## Pseudomonas phage phiKZ Q8SCT4 PHIKZ228

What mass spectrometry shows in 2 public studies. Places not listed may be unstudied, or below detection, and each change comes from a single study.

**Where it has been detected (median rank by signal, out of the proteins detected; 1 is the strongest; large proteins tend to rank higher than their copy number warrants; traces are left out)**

- cultured cells (Pseudomonas aeruginosa with Pseudomonas phage phiKZ) [rank 680 of 3000 (2 studies, 43 to 1300)]

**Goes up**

- phiKZ infection (5 min) vs uninfected, without Juk — Pseudomonas aeruginosa cells grown in culture — 5.1× (n=3)

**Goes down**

- Juk-expressing vs Juk-lacking cells, both infected with phiKZ for 5 min — Pseudomonas aeruginosa cells grown in culture — 3.6× (n=3)